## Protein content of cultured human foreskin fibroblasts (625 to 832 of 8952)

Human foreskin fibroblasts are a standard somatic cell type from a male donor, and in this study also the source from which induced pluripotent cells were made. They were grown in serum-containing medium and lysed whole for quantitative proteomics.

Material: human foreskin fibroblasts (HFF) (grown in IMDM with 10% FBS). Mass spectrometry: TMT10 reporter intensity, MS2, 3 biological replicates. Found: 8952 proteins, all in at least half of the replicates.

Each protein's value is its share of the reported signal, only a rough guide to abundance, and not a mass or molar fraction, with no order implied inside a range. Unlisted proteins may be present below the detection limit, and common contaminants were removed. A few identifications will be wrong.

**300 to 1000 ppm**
• ACTR1A, Alpha-centractin
• AGRN, Agrin
• AKR1B1, Aldo-keto reductase family 1 member B1
• ARHGAP1, Rho GTPase-activating protein 1
• ARHGEF2, Rho guanine nucleotide exchange factor 2
• ARMC9, LisH domain-containing protein ARMC9
• ATAD3B, ATPase family AAA domain-containing protein 3B
• ATP13A1, Endoplasmic reticulum transmembrane helix translocase
• ATRX, Transcriptional regulator ATRX
• CIT, Citron Rho-interacting kinase
• CLASP1, CLIP-associating protein 1
• CLUH, Clustered mitochondria protein homolog
• CS, Citrate synthase, mitochondrial
• DDX17, Probable ATP-dependent RNA helicase DDX17
• DDX27, Probable ATP-dependent RNA helicase DDX27
• EIF2S2, Eukaryotic translation initiation factor 2 subunit 2
• EIF2S3/EIF2S3B, Eukaryotic translation initiation factor 2 subunit 3
• EIF3D, Eukaryotic translation initiation factor 3 subunit D
• ERBIN, Erbin
• FXR1, RNA-binding protein FXR1
• GSPT1, Eukaryotic peptide chain release factor GTP-binding subunit ERF3A
• HDGF, Hepatoma-derived growth factor
• HP1BP3, Heterochromatin protein 1-binding protein 3
• IDE, Insulin-degrading enzyme
• IGF2BP2, Insulin-like growth factor 2 mRNA-binding protein 2
• IMPDH2, Inosine-5'-monophosphate dehydrogenase 2
• INF2, Inverted formin-2
• ITGAV, Integrin alpha-V
• MAPK1, Mitogen-activated protein kinase 1
• MCM2, DNA replication licensing factor MCM2
• MRC2, C-type mannose receptor 2
• MSH2, DNA mismatch repair protein Msh2
• NARS1, Asparagine--tRNA ligase, cytoplasmic
• NNMT, Nicotinamide N-methyltransferase
• NOP56, Nucleolar protein 56
• NSUN2, RNA cytosine C(5)-methyltransferase NSUN2
• NUCB1, Nucleobindin-1
• NUCB2, Nucleobindin-2
• NUP205, Nuclear pore complex protein Nup205
• PABPC4, Polyadenylate-binding protein 4
• PDLIM7, PDZ and LIM domain protein 7
• PFKL, ATP-dependent 6-phosphofructokinase, liver type
• PGM1, Phosphoglucomutase-1
• PHGDH, D-3-phosphoglycerate dehydrogenase
• PPA1, Inorganic pyrophosphatase
• PPP1R18, Phostensin
• PSAT1, Phosphoserine aminotransferase
• PSMD13, 26S proteasome non-ATPase regulatory subunit 13
• PSME1, Proteasome activator complex subunit 1
• RDX, Radixin
• RNF213, E3 ubiquitin-protein ligase RNF213
• RPL18, Large ribosomal subunit protein eL18
• RPL24, Large ribosomal subunit protein eL24
• RPS8, Small ribosomal subunit protein eS8
• RPS9, Small ribosomal subunit protein uS4
• SAFB, Scaffold attachment factor B1
• SARS1, Serine--tRNA ligase, cytoplasmic
• SBDS, Ribosome maturation protein SBDS
• SCIN, Scinderin
• SEC24C, Protein transport protein Sec24C
• SH3GL1, Endophilin-A2
• SHMT2, Serine hydroxymethyltransferase, mitochondrial
• SMARCA4, SWI/SNF-related matrix-associated actin-dependent regulator of chromatin subfamily A member 4
• SRRT, Serrate RNA effector molecule homolog
• SRSF1, Serine/arginine-rich splicing factor 1
• STAU1, Double-stranded RNA-binding protein Staufen homolog 1
• STT3A, Dolichyl-diphosphooligosaccharide--protein glycosyltransferase subunit STT3A
• SYNCRIP, Heterogeneous nuclear ribonucleoprotein Q
• ZFR, Zinc finger RNA-binding protein

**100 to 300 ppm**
• ABCC1, Multidrug resistance-associated protein 1
• ABCE1, ATP-binding cassette sub-family E member 1
• ACOT7, Cytosolic acyl coenzyme A thioester hydrolase
• ACSL4, Long-chain-fatty-acid--CoA ligase 4
• ADK, Adenosine kinase
• AFG3L2, Mitochondrial inner membrane m-AAA protease component AFG3L2
• ANLN, Anillin
• ANXA7, Annexin A7
• ARPC3, Actin-related protein 2/3 complex subunit 3
• ASNS, Asparagine synthetase [glutamine-hydrolyzing]
• BAG3, BAG family molecular chaperone regulator 3
• BAZ1B, Tyrosine-protein kinase BAZ1B
• BOD1L1, Biorientation of chromosomes in cell division protein 1-like 1
• BPTF, Nucleosome-remodeling factor subunit BPTF
• CACYBP, Calcyclin-binding protein
• CAPRIN1, Caprin-1
• CCN2, CCN family member 2
• CEMIP, Cell migration-inducing and hyaluronan-binding protein
• CHD1, Chromodomain-helicase-DNA-binding protein 1
• CNN3, Calponin-3
• COL3A1, Collagen alpha-1(III) chain
• COPS4, COP9 signalosome complex subunit 4
• COTL1, Coactosin-like protein
• CPNE3, Copine-3
• CTSD, Cathepsin D
• CUL4A, Cullin-4A
• CYFIP1, Cytoplasmic FMR1-interacting protein 1
• DCTN2, Dynactin subunit 2
• DDX19A, ATP-dependent RNA helicase DDX19A
• DDX23, Probable ATP-dependent RNA helicase DDX23
• DLD, Dihydrolipoyl dehydrogenase, mitochondrial
• DNAJB1, DnaJ homolog subfamily B member 1
• DNAJB4, DnaJ homolog subfamily B member 4
• DNM1L, Dynamin-1-like protein
• DOCK10, Dedicator of cytokinesis protein 10
• DSTN, Destrin
• EIF2S1, Eukaryotic translation initiation factor 2 subunit 1
• EIF3G, Eukaryotic translation initiation factor 3 subunit G
• EML4, Echinoderm microtubule-associated protein-like 4
• ENAH, Protein enabled homolog
• ETF1, Eukaryotic peptide chain release factor subunit 1
• ETFB, Electron transfer flavoprotein subunit beta
• EXOSC10, Exosome complex component 10
• GDI1, Rab GDP dissociation inhibitor alpha
• GIGYF2, GRB10-interacting GYF protein 2
• GNAI2, Guanine nucleotide-binding protein G(i) subunit alpha-2
• GNB1, Guanine nucleotide-binding protein G(I)/G(S)/G(T) subunit beta-1
• GSN, Gelsolin
• GSS, Glutathione synthetase
• GTF3C1, General transcription factor 3C polypeptide 1
• H2AX, Histone H2AX
• HBS1L, HBS1-like protein
• HCFC1, Host cell factor 1
• HMGB1/HMGB1P1, High mobility group protein B1
• HNRNPUL2, Heterogeneous nuclear ribonucleoprotein U-like protein 2
• IARS2, Isoleucine--tRNA ligase, mitochondrial
• IPO9, Importin-9
• KHDRBS1, KH domain-containing, RNA-binding, signal transduction-associated protein 1
• KRT19, Keratin, type I cytoskeletal 19
• LAMA1, Laminin subunit alpha-1
• LAMA5, Laminin subunit alpha-5
• LETM1, Mitochondrial proton/calcium exchanger protein
• LMAN2, Vesicular integral-membrane protein VIP36
• LTN1, E3 ubiquitin-protein ligase listerin
• LUZP1, Leucine zipper protein 1
• MAP2K3, Dual specificity mitogen-activated protein kinase kinase 3
• MAP7D1, MAP7 domain-containing protein 1
• MARS1, Methionine--tRNA ligase, cytoplasmic
• MCM4, DNA replication licensing factor MCM4
• MICAL1, [F-actin]-monooxygenase MICAL1
• MON2, Protein MON2 homolog
• MTREX, Exosome RNA helicase MTR4
• MYDGF, Myeloid-derived growth factor
• MYL6, Myosin light polypeptide 6
• MYO6, Unconventional myosin-VI
• NAA50, N-alpha-acetyltransferase 50
• NIBAN1, Protein Niban 1
• NOP58, Nucleolar protein 58
• NRDC, Nardilysin
• OPA1, Dynamin-like GTPase OPA1, mitochondrial
• OXCT1, Succinyl-CoA:3-ketoacid coenzyme A transferase 1, mitochondrial
• PAFAH1B1, Platelet-activating factor acetylhydrolase IB subunit beta
• PAICS, Bifunctional phosphoribosylaminoimidazole carboxylase/phosphoribosylaminoimidazole succinocarboxamide synthetase
• PFKM, ATP-dependent 6-phosphofructokinase, muscle type
• PGM3, Phosphoacetylglucosamine mutase
• PHB2, Prohibitin-2
• PHLDB1, Pleckstrin homology-like domain family B member 1
• PLAA, Phospholipase A-2-activating protein
• PLCG1, 1-phosphatidylinositol 4,5-bisphosphate phosphodiesterase gamma-1
• PLXNB2, Plexin-B2
• PNPT1, Polyribonucleotide nucleotidyltransferase 1, mitochondrial
• PRKCA, Protein kinase C alpha type
• PRPF6, Pre-mRNA-processing factor 6
• PRPS1, Ribose-phosphate pyrophosphokinase 1
• PSMA5, Proteasome subunit alpha type-5
• PSMA6, Proteasome subunit alpha type-6
• PTPN13, Tyrosine-protein phosphatase non-receptor type 13
• PTPN23, Tyrosine-protein phosphatase non-receptor type 23
• PUF60, Poly(U)-binding-splicing factor PUF60
• RAD50, DNA repair protein RAD50
• RBM14, RNA-binding protein 14
• RBM28, RNA-binding protein 28
• RCN3, Reticulocalbin-3
• RPAP3, RNA polymerase II-associated protein 3
• RPL11, Large ribosomal subunit protein uL5
• RPL23A, Large ribosomal subunit protein uL23
• RPL26, Large ribosomal subunit protein uL24
• RPL30, Large ribosomal subunit protein eL30
• RPL32, Large ribosomal subunit protein eL32
• RPL7A, Large ribosomal subunit protein eL8
• RPL9, Large ribosomal subunit protein uL6
• RPN2, Dolichyl-diphosphooligosaccharide--protein glycosyltransferase subunit 2
• RPS10
• RUFY1, RUN and FYVE domain-containing protein 1
• RUVBL1, RuvB-like 1
• S100A4, Protein S100-A4
• SACS, Sacsin
• SEC22B, Vesicle-trafficking protein SEC22b
• SEPTIN2, Septin-2
• SERBP1, SERPINE1 mRNA-binding protein 1
• SERPINE1, Plasminogen activator inhibitor 1
• SLTM, SAFB-like transcription modulator
• SNX1, Sorting nexin-1
• SNX2, Sorting nexin-2
• SRPRB, Signal recognition particle receptor subunit beta
• SUPT5H, Transcription elongation factor SPT5
• SYNE1, Nesprin-1
• TFG, Protein TFG
• TWF1, Twinfilin-1
• TXNDC5, Thioredoxin domain-containing protein 5
• UBR5, E3 ubiquitin-protein ligase UBR5
• UNC45A, Protein unc-45 homolog A
• USP14, Ubiquitin carboxyl-terminal hydrolase 14
• USP15, Ubiquitin carboxyl-terminal hydrolase 15
• UTP20, Small subunit processome component 20 homolog
• VPS13C, Intermembrane lipid transfer protein VPS13C
• XPO5, Exportin-5
• XPO7, Exportin-7
• XRN2, 5'-3' exoribonuclease 2